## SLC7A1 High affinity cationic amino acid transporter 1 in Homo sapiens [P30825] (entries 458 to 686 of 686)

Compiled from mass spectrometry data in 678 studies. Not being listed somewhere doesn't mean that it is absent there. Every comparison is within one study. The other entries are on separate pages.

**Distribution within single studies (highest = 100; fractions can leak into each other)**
* PNT2 cells membranes 100, Caco-2 cells membranes 39, SK-BR-3 cells membranes 22
* fractions of trophectoderm stem cells: extracellular vesicles 100
* CAL-33 cells 100, Jurkat cells 94, HEK293T cells 57, SK-N-AS cells 49
* HepG2 cells 100, PH5CH hepatocytes 98, HLF cells 87, HuH-6 cells 83, down to Huh7 cells 22
* BLM cells 100, SK-MEL-147 cells 82, Jurkat cells 80, LPS141 cells 65, down to NCI-H1975 cells 20
* H929 cells extracellular vesicles 100, U266 cells extracellular vesicles 58, MM.1S cells extracellular vesicles 15
* SW1990 cells 100, AsPC-1 cells 17, MIA PaCa-2 cells 13, PANC-1 cells 12, down to Panc 10.05 cells 9
* HepG2 cells 100, PH5CH-LTm cells 100, PH5CH cells 97, HLF cells 87, down to Huh7 cells 22
* astrocytes membranes 100, GIN28 cells membranes 95, GIN8 cells membranes 81, GIN31 cells membranes 49
* CaOV3 cells 100, SK-OV-3 cells 78, A2780 cells 72, ES-2 cells 47, down to JHOC-5 cells 16
* NOMO-1 cells 100, MOLM-16 cells 33, K562 cells 21
* BT-549 cells 100, MDA-MB-231 cells 73, MCF10A cells 40

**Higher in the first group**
* long-term zinc treatment vs untreated [human 22Rv1 prostate cancer cells]: 2.5-fold (n=3)
* LPS (24 h) vs untreated [differentiated polarized monolayers of human ARPE-19 cells]: 1.4-fold (n=3)
* EBV infection (2 days) vs uninfected [primary B cells isolated from human peripheral blood and cultured]: 5.2-fold (n=3)
* EBV infection (4 days) vs uninfected [primary B cells isolated from human peripheral blood and cultured]: 6.3-fold (n=3)
* EBV infection (7 days) vs uninfected [primary B cells isolated from human peripheral blood and cultured]: 5-fold (n=3)
* EBV infection (14 days) vs uninfected [primary B cells isolated from human peripheral blood and cultured]: 3.2-fold (n=3)
* EBV infection (28 days) vs uninfected [primary B cells isolated from human peripheral blood and cultured]: 3.7-fold (n=3)
* BT-549 triple-negative breast cancer cells vs non-tumorigenic MCF-10A cells [human BT-549 breast cancer cells vs human MCF-10A breast epithelial cells]: 2.6-fold (n=9)
* development group (neonates and infants) vs children and adults [brain microvessels isolated from post-mortem human cortex]: 1.6-fold (n=10)
* 1% O2 vs 20% O2 for 7 days [primary human coronary artery endothelial cells cultured for 7 days]: 2.4-fold (n=5)
* Toxoplasma gondii infection vs uninfected [cultured human cells]: 2.4-fold (n=6)
* auranofin vs untreated control [human HCT116 colorectal carcinoma cells]: 2.9-fold (n=3)
* auxin-induced UPF1 depletion (15 h) vs DMSO [human HCT116 cells with auxin-inducible degron-tagged UPF1]: 1.6-fold (n=5)
* auxin-induced UPF1 depletion (18 h) vs DMSO [human HCT116 cells with auxin-inducible degron-tagged UPF1]: 1.9-fold (n=5)
* auxin-induced UPF1 depletion (24 h) vs DMSO [human HCT116 cells with auxin-inducible degron-tagged UPF1]: 2-fold (n=4)
* MRPS27 knockout vs wild type [human HEK293 cells]: 1.9-fold (n=4)
* MG132 vs untreated, in wild type [mitochondria isolated from human HEK293 cells]: 1.8-fold (n=3)
* hypoxia (1% O2, 1 week) vs normoxia (21% O2) [human HEK293 wild-type cells]: 1.6-fold (n=3)
* doxycycline-induced AFG3L2 E408Q vs uninduced (DMSO) [human HEK cells with inducible His-tagged AFG3L2]: 1.6-fold (n=5)
* doxycycline-induced SPG7 E409Q vs uninduced (DMSO) [human HEK cells with inducible His-tagged SPG7]: 2.1-fold (n=5)
* cysteine-free medium vs complete medium (24 h) [human HEK293T cells]: 1.8-fold (n=4)
* MG132 vs DMSO in complete medium [human HEK293T cells]: 2.4-fold (n=4)
* MG132 vs DMSO in cysteine-free medium [human HEK293T cells]: 1.8-fold (n=4)
* cysteine-free vs cysteine-containing medium, non-targeting siRNA [human HEK293T cells]: 2.7-fold (n=3)
* cysteine-free vs cysteine-containing medium, LRRC58 siRNA [human HEK293T cells]: 1.7-fold (n=3)
* day 11 vs day 7 of culture [human hematopoietic stem cells cultured ex vivo]: 2.2-fold (n=4)
* HNF4A DNA-binding domain deletion vs wild type, at day 16 [immature hepatocytes (day 16 of differentiation) derived from human embryonic stem cells]: 4.1-fold (n=4)
* HCMV infection (48 h) vs mock, in wild-type cells [human HFF-1 foreskin fibroblasts]: 2-fold (n=4)
* MG132 (from 2 h after infection) vs no MG132, in vaccinia virus infection at 12 h [human HFFF-TERT fibroblasts]: 1.4-fold (n=3)
* PHD2 and GSTP1 double knockout vs control [human HT29 colorectal cancer cells]: 1.6-fold (n=3)
* 10 µM DUBTAC A1 (48 h) vs DMSO [human Huh7 cells]: 1.8-fold (n=3)
* 10 mM FAC vs untreated [human Huh7 hepatoma cells]: 1.9-fold (n=4)
* 10 mM FAC with copper vs untreated [human Huh7 hepatoma cells]: 1.7-fold (n=4)
* dengue virus 2 infection vs mock, in empty-vector control cells [human Huh7.5 hepatoma cells transduced with lentivirus]: 2.9-fold (n=5)
* day 14 of neuronal induction vs undifferentiated iPSCs [human iPSC-derived cells carrying doxycycline-inducible NGN2, cultured feeder-free]: 1.8-fold (n=3)
* passage 0 vs day 17 of differentiation [human induced pluripotent stem cells differentiated into keratinocytes in culture]: 2.7-fold (n=5)
* heat shock (0 h recovery) vs mock shock [NP-40-soluble proteins of human K562 cells]: 1.3-fold (n=3)
* ATP6V1E1 knockdown vs non-targeting control [lysosomes isolated by Lyso-IP from human K562 CRISPRi cells (total lysosomal extract)]: 1.8-fold (n=3)
* imatinib-resistant ImR vs parental K562, both drug-free [human K562 chronic myeloid leukemia cells and their imatinib-resistant derivative ImR]: 1.4-fold (n=4)
* MALAT1 knockdown vs negative control [human LM3 hepatocellular carcinoma cells]: quantified only in MALAT1 knockdown (n=3)
* LNCaP prostate cancer cells vs benign RWPE-1 cells, both in MEM [human LNCaP prostate cancer cells vs human RWPE-1 benign prostate epithelial cells]: 1.6-fold (n=3)
* squamous cell carcinoma vs adenocarcinoma [early-stage non-small cell lung cancer tumours]: 1.5-fold (n=32)
* large cell neuroendocrine carcinoma vs adenocarcinoma [early-stage non-small cell lung cancer tumours]: 1.5-fold (n=10)
* squamous cell carcinoma vs adenocarcinoma [primary non-small cell lung tumours from patients]: 2.3-fold (n=24)
* stimulation (anti-CD3/CD28, IL-12, IL-18, 18 h) vs IL-2 only [IL-2 expanded human MAIT cells isolated from blood and cultured]: 2.7-fold (n=4)
* Melbourne Medium vs conventional DMEM, both in 2D culture [human MCF-7 breast cancer cells]: 1.8-fold (n=4)
* TR-57 (150 nM, 48 h) vs DMSO vehicle [human MDA-MB-231 triple-negative breast cancer cells]: 1.9-fold (n=11)
* MDA-MB-231 triple-negative breast cancer cells vs non-tumorigenic MCF-10A cells [human MDA-MB-231 breast cancer cells vs human MCF-10A breast epithelial cells]: 1.9-fold (n=9)
* JPH203 vs untreated [human MIA PaCa-2 pancreatic cancer cells]: 1.4-fold (n=3)
* IGF1 supplementation vs none, day 3 of differentiation [primary human myotubes differentiated in culture from skeletal muscle myoblasts in serum-free medium]: 6-fold (n=4)
* IGF1 supplementation vs none, day 5 of differentiation [primary human myotubes differentiated in culture from skeletal muscle myoblasts in serum-free medium]: 1.7-fold (n=4)
* day 10 vs day 1 of differentiation, without IGF1 [primary human myotubes differentiated in culture from skeletal muscle myoblasts in serum-free medium]: 1.7-fold (n=4)
* radioresistant OE33R vs parental radiosensitive OE33P [human OE33 oesophageal adenocarcinoma cells]: 1.9-fold (n=4)
* day 59 duct-like organoids vs day 13 pancreatic progenitors [pancreatic cells differentiated in vitro from human embryonic stem cell line HUES8]: 1.5-fold (n=3)
* compound T (48 h) vs DMSO [human PC3 cells]: 2-fold (n=3)
* signet ring carcinoma cells vs non-cancerous epithelial cells [laser-microdissected cells from formalin-fixed prostate tissue of a patient with signet ring cell carcinoma]: 2.5-fold (n=3)
* 12 h after enzymatic dissociation vs undissociated monolayer [human induced pluripotent stem cell-derived retinal pigment epithelium monolayers]: 1.5-fold (n=3)
* 48 h after enzymatic dissociation vs undissociated monolayer [human induced pluripotent stem cell-derived retinal pigment epithelium monolayers]: 1.4-fold (n=3)
* 10 µM TBBPA vs DMSO (8 days) [in vitro differentiated human SGBS adipocytes]: 2.8-fold (n=4)
* 10 µM TCBPA vs DMSO (8 days) [in vitro differentiated human SGBS adipocytes]: 1.8-fold (n=4)
* BCH-HSP-C01 vs DMSO vehicle, in AP4B1 knockout cells [retinoic acid-differentiated human SH-SY5Y neuroblastoma cells]: 1.6-fold (n=6)
* VZV infection (22 h) vs uninfected [human SK-N-BE2 neuroblastoma cells]: 1.6-fold (n=4)
* chloroquine vs untreated [small extracellular vesicles from human triple-negative breast cancer cells]: 1.4-fold (n=3)
* 10 µM ALGERNON (72 h) vs untreated [human U251 glioblastoma cells]: 1.5-fold (n=3)
* U266 EVs vs MM.1s EVs [extracellular vesicles from human U266 multiple myeloma cells vs extracellular vesicles from human MM.1s multiple myeloma cells]: 3.5-fold (n=3)
* CPSF6 knockdown vs non-silencing control, both at 37 °C [human U-2 OS osteosarcoma cells]: 1.6-fold (n=4)
* CPSF6 knockdown vs non-silencing control, both at 32 °C [human U-2 OS osteosarcoma cells]: 1.7-fold (n=4)
* CPSF6 knockdown vs non-silencing control, both at 39 °C [human U-2 OS osteosarcoma cells]: 1.8-fold (n=4)
* 1 mM glyoxal (48 h) vs untreated [primary human umbilical vein endothelial cells (HUVEC) cultured in vitro]: 1.6-fold (n=4)
* 100 mM ethanol for 48 h vs untreated [human VL-17A cells (HepG2 derivative overexpressing alcohol dehydrogenase and CYP2E1)]: 1.7-fold (n=5)

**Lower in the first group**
* 22Rv1 prostate cancer cells vs benign RWPE-1 cells, both in MEM [human 22Rv1 prostate cancer cells vs human RWPE-1 benign prostate epithelial cells]: 2-fold (n=3)
* gefitinib (48 h) vs untreated, both with control siRNA [human A431 epidermoid carcinoma cells]: 1.3-fold (n=3)
* bleomycin (60 ug/mL, 72 h) vs DMSO control [human A549 lung adenocarcinoma cells]: 1.6-fold (n=5)
* cisplatin vs dimethylformamide vehicle [human A549 lung carcinoma cells]: 2-fold (n=5)
* osteogenic induction for 14 days vs growth medium (day 0), mock control cells [human ASC/TERT1 adipose-derived mesenchymal stem cells carrying an empty vector]: 1.8-fold (n=3)
* SARS-CoV-2 infection vs mock [primary human brain astrocytes cultured from healthy cortical tissue]: 1.8-fold (n=3)
* HIV-1 and SARS-CoV-2 co-infection vs mock [primary human brain astrocytes cultured from healthy cortical tissue]: 1.7-fold (n=3)
* 7 days storage vs immediate processing, citrate tube [large extracellular vesicles isolated from blood plasma of healthy adults]: 5.3-fold (n=3)
* IFN-gamma vs untreated [concentrated conditioned medium of human bone marrow-derived multipotent stromal cells cultured in serum-free medium]: quantified only in untreated (n=4)
* day 25 vs day 0 of differentiation [human cerebral organoids derived from stem cells]: 2-fold (n=4)
* day 43 vs day 0 of differentiation [human cerebral organoids derived from stem cells]: 1.9-fold (n=4)
* day 70 vs day 0 of differentiation [human cerebral organoids derived from stem cells]: 2-fold (n=4)
* day 120 vs day 0 of differentiation [human cerebral organoids derived from stem cells]: 1.9-fold (n=4)
* cortical organoids (BrainPhys medium) vs undifferentiated iPSCs [10-week cortical organoids differentiated from human induced pluripotent stem cells vs human induced pluripotent stem cells (UCLiOO017-A-1 line)]: 1.6-fold (n=3)
* conversion into adipocyte-like cells vs non-converted fibroblasts [normal human dermal fibroblasts cultured in vitro]: 31-fold (n=6)
* rosiglitazone vs solvent control [adipocytes differentiated in culture from stromal vascular fraction cells of human subcutaneous adipose tissue]: 2.2-fold (n=7)
* embryoid bodies vs iPSCs [embryoid bodies differentiated from human hi12 iPSCs vs human hi12 induced pluripotent stem cells]: 1.6-fold (n=3)
* embryoid body differentiation vs undifferentiated stem cells [embryoid bodies differentiated from human H9 embryonic stem cells vs human H9 embryonic stem cells]: 1.3-fold (n=3)
* embryoid body differentiation vs undifferentiated stem cells [embryoid bodies differentiated from human HS980 embryonic stem cells vs human HS980 embryonic stem cells]: 1.4-fold (n=3)
* IFNα2a vs untreated, in USP18 knockout [human HAP1 cells]: quantified only in KO (n=3)
* TGFB1 (10 ng/mL, 48 h) vs untreated [human HCCLM3 hepatocellular carcinoma cells]: 2.7-fold (n=3)
* heat shock vs control [crude chromatin fraction of human HEK293 cells]: 1.7-fold (n=3)
* chronic heat stress 39 °C for 4 days vs 37 °C, wild type [human HEK293T cells]: 2.4-fold (n=3)
* chronic heat stress 39 °C for 1 day vs 37 °C, Hsp90α knockout [human HEK293T cells]: 1.7-fold (n=3)
* chronic heat stress 39 °C for 4 days vs 37 °C, Hsp90α knockout [human HEK293T cells]: 2.5-fold (n=3)
* chronic heat stress 39 °C for 4 days vs 37 °C, Hsp90β knockout [human HEK293T cells]: 1.7-fold (n=3)
* AIFM1 knockout vs wild type [AIFM1 complex size-exclusion fractions (100-200 kDa) of lysates from human HEK293T cells]: quantified only in Wild type (n=4)
* venetoclax-azacitidine resistant subline vs parental [human HL-60 acute myeloid leukemia cells]: 2-fold (n=4)
* sodium butyrate (0.5 mM, 5 days) vs undifferentiated [human HL-60 clone 15 cells]: 1.9-fold (n=4)
* sodium butyrate plus IL-5 (5 days) vs undifferentiated [human HL-60 clone 15 cells]: 2.1-fold (n=4)
* Inflachromene (5 days) vs untreated [proliferative early-passage human IMR90 lung fibroblasts]: 1.9-fold (n=3)
* induced hepatocytes vs iPSCs, both control [induced hepatocytes differentiated from human iPSCs in culture vs human induced pluripotent stem cells]: 3.2-fold (n=5)
* Ngn2-induced neurons (18 days) vs hiPSCs [human hiPSC-derived Ngn2-induced neurons vs human hiPSCs]: 2-fold (n=2)
* day 4 vs day 0 of neuronal differentiation [H9 human embryonic stem cells differentiating into induced neurons by NGN2 induction]: 4.3-fold (n=2)
* day 6 vs day 0 of neuronal differentiation [H9 human embryonic stem cells differentiating into induced neurons by NGN2 induction]: 3-fold (n=2)
* day 8 vs day 0 of neuronal differentiation [H9 human embryonic stem cells differentiating into induced neurons by NGN2 induction]: 2.6-fold (n=2)
* day 10 vs day 0 of neuronal differentiation [H9 human embryonic stem cells differentiating into induced neurons by NGN2 induction]: 2.3-fold (n=2)
* day 12 vs day 0 of neuronal differentiation [H9 human embryonic stem cells differentiating into induced neurons by NGN2 induction]: 2.2-fold (n=2)
* day 17 of differentiation vs day 0 [human induced pluripotent stem cells differentiated into keratinocytes in culture]: 1.9-fold (n=5)
* day 3 of neuronal differentiation vs undifferentiated iPSCs [human KOLF2.1J iPSCs differentiated into neurons in culture]: 2.1-fold (n=5)
* HSV-1 (MOI 1, 5 days) vs mock infection [human iPSC-derived (KOLF2.1J) neurons differentiated for 21 days]: 1.5-fold (n=3)
* day 4 of differentiation vs day 0 iPSCs [human Ff-I01 iPSCs differentiated into hepatocyte-like cells in 2D culture]: 1.6-fold (n=2)
* day 7 of differentiation vs day 0 iPSCs [human Ff-I01 iPSCs differentiated into hepatocyte-like cells in 2D culture]: 3.5-fold (n=3)
* day 9 of differentiation vs day 0 iPSCs [human Ff-I01 iPSCs differentiated into hepatocyte-like cells in 2D culture]: 5.1-fold (n=3)
* day 11 of differentiation vs day 0 iPSCs [human Ff-I01 iPSCs differentiated into hepatocyte-like cells in 2D culture]: 10-fold (n=3); this study has 2 more such comparisons
* basal-out suspension culture vs Matrigel culture, both in differentiation medium for 6 days [human jejunal enteroids derived from adult stem cells]: 1.8-fold (n=4)
* apical-out suspension culture vs Matrigel culture, both in differentiation medium for 6 days [human jejunal enteroids derived from adult stem cells]: 19-fold (n=4)
* RNF19B activation vs non-targeting control, both after CTL019 CAR-T cells [human JeKo-1 mantle cell lymphoma cells with CRISPR activation]: 1.5-fold (n=3)
* differentiation day 1 (24 h) vs proliferating myoblasts (day -1) [immortalized human KM155C25 skeletal muscle satellite cells]: 1.4-fold (n=3)
* differentiation day 2 (48 h) vs proliferating myoblasts (day -1) [immortalized human KM155C25 skeletal muscle satellite cells]: 1.3-fold (n=3)
* 10 nM R1881 vs ethanol vehicle [human LNCaP cells grown in charcoal-stripped serum medium]: 1.7-fold (n=3)
* CL1-5 cell line vs CL1-0 cell line [membrane proteins from human lung adenocarcinoma cell lines]: 3.7-fold (n=3)
* A-83-01 vs no inhibitor, both with TGFb [human LX2 hepatic stellate cells]: 1.5-fold (n=3)
* TGF-β1 (10 days) vs untreated [human MCF10A cells]: 1.4-fold (n=2)
* STARD7 shRNA knockdown vs control shRNA [human MCF7 breast cancer cells]: 2.7-fold (n=3)
* radioresistant vs parental (radiosensitive) [human MDA-MB-231 triple-negative breast cancer cells]: 1.7-fold (n=3)
* YKL-06-102 (24 h) vs DMSO [human MM.1S multiple myeloma cells]: 1.3-fold (n=2)
* PMA (96 h) vs untreated [human MO3.13 oligodendroglial cell line]: 1.5-fold (n=3)
* 100 nM crenolanib vs DMSO control [human MOLM-14 acute myeloid leukemia cells]: 4.2-fold (n=3)
* crenolanib plus HPI-1 combination vs DMSO control [human MOLM-14 acute myeloid leukemia cells]: 4-fold (n=3)
* 100 nM crenolanib vs DMSO control [extracellular vesicles secreted by human MOLM-14 acute myeloid leukemia cells]: 1.6-fold (n=3)
* 10 nM crenolanib plus 50 nM HPI-1 vs DMSO control [extracellular vesicles secreted by human MOLM-14 acute myeloid leukemia cells]: 1.3-fold (n=3)
* 500 nM brequinar (7 days) vs DMSO [human PaTu-8902 pancreatic cancer cells]: 1.6-fold (n=3)
* 5 uM brequinar (7 days) vs DMSO [human PaTu-8902 pancreatic cancer cells]: 1.5-fold (n=3)
* PC3 prostate cancer cells vs benign RWPE-1 cells, both in MEM [human PC3 prostate cancer cells vs human RWPE-1 benign prostate epithelial cells]: 3.1-fold (n=3)
* day 3 vs day 0 of neuronal induction, 2D culture [human ReNcell neural stem cells differentiated into neurons]: 2.3-fold (n=2)
* day 8 vs day 0 of neuronal induction, 2D culture [human ReNcell neural stem cells differentiated into neurons]: 2.7-fold (n=2)
* day 18 vs day 0 of neuronal induction, 2D culture [human ReNcell neural stem cells differentiated into neurons]: 2.4-fold (n=2)
* palbociclib alone (enlarged) vs palbociclib plus Torin1 for 6 days [human RPE1 cells arrested in G1 with palbociclib]: 1.5-fold (n=3)
* differentiated vs undifferentiated, wild type [human SH-SY5Y neuroblastoma cells]: 3.3-fold (n=3)
* retinoic acid then retinoic acid plus TPA in 3% FBS for 6 days vs undifferentiated [human SH-SY5Y neuroblastoma cells]: 1.8-fold (n=3)
* 3D culture vs 2D culture [human SK-HEP-1 hepatocellular carcinoma cells]: 1.6-fold (n=4)
* MZ1-resistant vs parental [human SUM159 breast cancer cells]: 5.2-fold (n=4)
* PMA-differentiated M0 macrophages vs undifferentiated THP-1 monocytes [PMA-differentiated human THP-1 macrophages vs human THP-1 cells]: 4.6-fold (n=3)
* 2% DMSO vs N2B27 medium without DMSO [human naive pluripotent stem cells differentiated in 2D culture toward trophectoderm]: 3.3-fold
* temozolomide for 6 days vs untreated [human U251 glioblastoma cells under continuous temozolomide treatment]: 1.5-fold (n=5)
* DON plus prostratin vs untreated [human U937 promonocytic cells]: 1.4-fold (n=3)
* TA shRNA knockdown vs no knockdown, both with doxycycline for 9 days [human WaGa Merkel cell carcinoma cells]: 1.6-fold (n=3)
* aging vs control [human WI-38 fibroblast cells]: 1.8-fold

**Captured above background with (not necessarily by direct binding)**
* FLAG-SPSB1 pull-down vs empty vector pull-down [anti-FLAG pull-downs from human 293FT cells]: 5.2-fold (n=4)
* wild-type KRAS PhastID pull-down vs no-bait control [PhastID proximity-labeling streptavidin pull-downs from human A549 cells]: quantified only in KRAS WT bait (n=3)
* KRAS G12C PhastID pull-down vs no-bait control [PhastID proximity-labeling streptavidin pull-downs from human A549 cells]: quantified only in KRAS G12C bait (n=3)
* KRAS G12D PhastID pull-down vs no-bait control [PhastID proximity-labeling streptavidin pull-downs from human A549 cells]: quantified only in KRAS G12D bait (n=3)
* KRAS G12V PhastID pull-down vs no-bait control [PhastID proximity-labeling streptavidin pull-downs from human A549 cells]: quantified only in KRAS G12V bait (n=3)
* biotin vs no biotin in MyrPalm-BirA* cells [streptavidin pull-downs from sucrose-gradient fractions of human cells expressing MyrPalm-BirA*]: quantified only in MyrPalm plus biotin (n=3)
* MyrPalm-BirA* with biotin vs non-targeted BirA* [streptavidin pull-downs from sucrose-gradient fractions of human cells expressing MyrPalm-BirA* vs streptavidin pull-downs from sucrose-gradient fractions of human cells expressing BirA*]: quantified only in MyrPalm plus biotin (n=2)
* APEX2-ILK induced vs not induced [streptavidin pull-downs of BN2-labeled proteins from human cells with doxycycline-inducible APEX2-ILK]: 2.4-fold (n=3)
* 2E7 antibody pull-down vs control IgG pull-down, both with in situ crosslinking [antibody pull-downs from live cultured human cells]: quantified only in 2E7 crosslinked (n=2)
* V5-MOSPD2 pull-down vs untagged control pull-down [anti-V5 nanobody pull-downs from Toxoplasma gondii ME49-infected human foreskin fibroblasts]: quantified only in V5-MOSPD2 bait (n=2)
* CD47 pull-down vs control vector [anti-HA pull-downs from human glioblastoma cells]: quantified only in CD47 full length (n=3)
* Kir2.1 wild-type BioID vs transmembrane control BioID [BirA*-FLAG bait BioID streptavidin pull-downs from human Flp-In T-REx 293 cells]: quantified only in Kir2.1 WT (n=3)
* Kir2.1 Δ314-315 mutant BioID vs transmembrane control BioID [BirA*-FLAG bait BioID streptavidin pull-downs from human Flp-In T-REx 293 cells]: quantified only in Kir2.1 mutant (n=3)
* EGFP-MAST1 truncation mast27 pull-down vs EGFP alone [GFP-Trap pull-downs from human HEK293 cells overexpressing EGFP-tagged constructs]: 32-fold (n=3)
* EGFP-MAST1 truncation mast116 pull-down vs EGFP alone [GFP-Trap pull-downs from human HEK293 cells overexpressing EGFP-tagged constructs]: 34-fold (n=3)
* EGFP-MAST1 truncation mast168 pull-down vs EGFP alone [GFP-Trap pull-downs from human HEK293 cells overexpressing EGFP-tagged constructs]: 32-fold (n=3)
* hydroxylamine-treated (S-palmitoylated protein enrichment) vs no hydroxylamine control [acyl-biotin exchange streptavidin pull-downs from human HEK293 cells]: quantified only in hydroxylamine (n=4)
* biotinylated glycoproteins vs non-biotinylated background, parental cells [cell surface of human 293T cells]: 510-fold (n=4)
* biotinylated glycoproteins vs non-biotinylated background, TECPR2 mutant cells [cell surface of human 293T cells]: 570-fold (n=4)
* ZDHHC20(Y181G) vs wild-type ZDHHC20, both labelled with 18-Bz probe [probe-labelled, click-enriched proteins from human HEK293T cells overexpressing ZDHHC20]: 2.9-fold (n=4)
* with hydroxylamine vs without hydroxylamine [acyl-biotin exchange pull-downs from human HEK293T cells]: 23-fold (n=2)
* alk-16 labelling vs DMSO, both hydroxylamine eluted [click chemistry streptavidin pull-downs (hydroxylamine eluted) from human HEK293T cells]: quantified only in alk-16 (n=3)
* endosome APEX2 (2xFYVE) vs cytosolic APEX2 (NES) [streptavidin pull-downs of APEX2-biotinylated proteins from human HEK293T cells]: 2.1-fold (n=3)
* late endosome/lysosome APEX2 (LAMTOR1) vs cytosolic APEX2 (NES) [streptavidin pull-downs of APEX2-biotinylated proteins from human HEK293T cells]: 2-fold (n=3)
* FLAG-USP19 pull-down vs FLAG-MXRA8 pull-down [anti-FLAG pull-downs from human HEK293T cells]: 4.1-fold (n=4)
* PLD3-FLAG pull-down vs untagged PLD3 control [anti-FLAG pull-downs from human HEK293T cells co-expressing PLD3 and FICD]: quantified only in PLD3-FLAG bait (n=3)
* TurboID-TMEM120A vs TurboID-NES [streptavidin pull-downs from ER membrane fractions of human HEK293T cells treated with oleic acid]: 4.5-fold (n=3)
* GFP-TSPN6 pull-down vs GFP alone [anti-GFP pull-downs from human MCF-7 cells overexpressing GFP-tagged proteins vs anti-GFP pull-downs from human MCF-7 cells overexpressing GFP]: quantified only in GFP-TSPN6 (n=4)
* Flag-UBL3 pull-down vs Flag-UBL3 C113/114A mutant pull-down [anti-FLAG pull-downs from human MDA-MB-231 cells]: quantified only in Flag-UBL3 (n=3)
* ZDHHC20(Y181G) vs wild-type ZDHHC20, both labelled with 18-Bz probe [probe-labelled, click-enriched proteins from human PANC-1 cells overexpressing ZDHHC20]: quantified only in Y181G mutant (n=4)
* endocytosed biotinylated capture vs control capture, hypoxia [streptavidin pull-downs from patient-derived glioblastoma culture U3047MG]: 15-fold (n=3)
* endocytosed biotinylated capture vs control capture, hypoxia [streptavidin pull-downs from patient-derived glioblastoma culture U3017MG]: 15-fold (n=3)
* probe 1 vs Navtemadlin alone without probe [streptavidin-enriched proteins from human SJSA-1 cells photo-crosslinked with clickable probes]: quantified only in Probe 1 (n=4)
* probe 2 vs Navtemadlin alone without probe [streptavidin-enriched proteins from human SJSA-1 cells photo-crosslinked with clickable probes]: quantified only in Probe 2 (n=4)
* OB-b3 probe (1 µM) vs null probe (20 µM) [biotin-azide Neutravidin pull-downs of photo-crosslinked probe-labelled proteins from human SJSA-1 cells]: 2.7-fold (n=4)
* OP-1 probe (10 µM) vs null probe (20 µM) [biotin-azide Neutravidin pull-downs of photo-crosslinked probe-labelled proteins from human SJSA-1 cells]: 2.8-fold (n=4)
* PP-2 probe (5 µM) vs null probe (20 µM) [biotin-azide Neutravidin pull-downs of photo-crosslinked probe-labelled proteins from human SJSA-1 cells]: 4.1-fold (n=4)
* probe PP-2 vs parent compound without probe [biotin-neutravidin enrichments of photo-crosslinked, clicked proteins from human SJSA-1 osteosarcoma cells]: quantified only in probe (n=4)
* surface-biotinylated capture vs control capture, normoxia [streptavidin pull-downs from human U87MG glioma cells]: quantified only in Surface normoxia (n=3)
* surface-biotinylated capture vs control capture, hypoxia [streptavidin pull-downs from human U87MG glioma cells]: quantified only in Surface hypoxia (n=3)
* endocytosed biotinylated capture vs control capture, normoxia [streptavidin pull-downs from human U87MG glioma cells]: quantified only in Endocytosed normoxia (n=3)
* endocytosed biotinylated capture vs control capture, hypoxia [streptavidin pull-downs from human U87MG glioma cells]: quantified only in Endocytosed hypoxia (n=3)
* Cav-1 pull-down vs IgG isotype control pull-down [anti-Cav-1 pull-downs from human XG-21 myeloma cells vs anti-IgG isotype control pull-downs from human XG-21 myeloma cells]: quantified only in Cav-1 IP (n=5)

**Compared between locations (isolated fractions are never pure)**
* P1 subpopulation vs unfractionated bulk sEVs [Homo sapiens cardiac progenitor cells extracellular vesicles]: 2.5-fold higher (n=4)
* P1 vs P2 subpopulation [small extracellular vesicles from human cardiac progenitor cell cultures, SEC-separated]: 2-fold higher (n=4)
* isolated cerebral vessels vs bulk cortical tissue [cortical brain tissue of healthy adult humans]: 17-fold higher (n=4)
* exomeres vs extracellular vesicle pellet, 2D culture [conditioned medium of human DiFi colorectal cancer cells]: 10-fold lower (n=3)
* supermeres vs extracellular vesicle pellet, 2D culture [conditioned medium of human DiFi colorectal cancer cells]: quantified only in EV pellet 2D (n=3)
* non-vesicular fraction vs small EVs [conditioned medium of human DiFi colorectal cancer cells grown in a 3D hollow-fiber bioreactor]: 8.7-fold lower (n=4)
* fibroblasts vs iPSCs [Homo sapiens]: 1.8-fold higher (n=3)
* foreskin fibroblasts vs H9 embryonic stem cells [Homo sapiens]: 1.4-fold higher (n=3)
* foreskin fibroblasts vs HS980 embryonic stem cells [Homo sapiens]: 1.8-fold higher (n=3)
* HBMEC/ciB vs hCMEC/D3 plasma membrane [Homo sapiens plasma membrane]: 4.1-fold lower (n=3)
* plasma membrane vs crude membrane in hCMEC/D3 cells [Homo sapiens hCMEC/D3 cells]: 1.8-fold higher (n=3)
* HUVECs vs iPSCs [Homo sapiens]: 3.1-fold lower (n=3)
* 100,000 g pellet vs 10,000 g pellet [extracellular vesicles from conditioned medium of human Jurkat cells]: 2-fold higher (n=3)
* KURAMOCHI vs CAOV3 cells [Homo sapiens]: 4.4-fold lower (n=6)
* nucleus vs cytosol [human neural stem cells]: 1.9-fold higher (n=4)
* SCC-25 cells vs HSC-6 cells [Homo sapiens]: 2.8-fold higher (n=3)
* skull vs pelvis [Homo sapiens]: 1.5-fold lower (n=15)
* small extracellular vesicles vs cell lysate [human SW480 colorectal cancer cells]: quantified only in SW480 sEV (n=3)
* large extracellular vesicles vs cell lysate [human SW480 colorectal cancer cells]: quantified only in SW480 lEV (n=3)
* fibroblast-like synoviocytes vs mesenchymal stromal cells [Homo sapiens]: 12-fold lower (n=5)
* extracellular vesicles vs whole cell lysate [Homo sapiens trophectoderm stem cells]: quantified only in EVs (n=6)

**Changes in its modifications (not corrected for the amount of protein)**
* K484 ubiquitination (GlyGly-Lys) (P30825): SARS-CoV-2 infection (24 h) vs mock [human A549-ACE2 cells]: 6.2-fold higher (n=4)
* K484 ubiquitination (diGly remnant on lysine) (P30825): CCNF knockout vs wild type [human SH-SY5Y cells]: 2.8-fold higher (n=4)
* K629 ubiquitination (GlyGly-Lys) (P30825): SARS-CoV-2 infection (24 h) vs mock [human A549-ACE2 cells]: 3.2-fold higher (n=4)
* K629 ubiquitination (GlyGly on lysine) (P30825): serpinc1 overexpression vs control lentivirus [human HepG2 cells stably transduced with lentivirus]: 2.3-fold higher (n=3)